Danio rerio gulp1 (PTB domain-containing engulfment adapter protein 1) [Q32PV0]

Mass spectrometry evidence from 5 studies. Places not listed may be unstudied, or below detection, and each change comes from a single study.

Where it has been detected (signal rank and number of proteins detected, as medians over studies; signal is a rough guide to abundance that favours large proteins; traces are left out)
brain — #240 of 800 (1 study)
retina — #400 of 1300 (1 study)
PAC2 cells — #1500 of 6400 (1 study)
larval trunk — #2600 of 5700 (1 study)
embryo — #4300 of 7700 (1 study)

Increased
day 14 (stationary phase) vs day 8 (exponential phase) [zebrafish PAC2 embryonic cell line cultured cells]: 2.1-fold (n=4)
day 28 (late stationary phase) vs day 4 (early exponential phase) [zebrafish PAC2 embryonic cell line cultured cells]: 2.4-fold (n=3)
day 18 (early stationary phase) vs day 7 (mid-exponential phase) [zebrafish PAC2 embryonic cell line cultured cells]: 1.9-fold (n=3)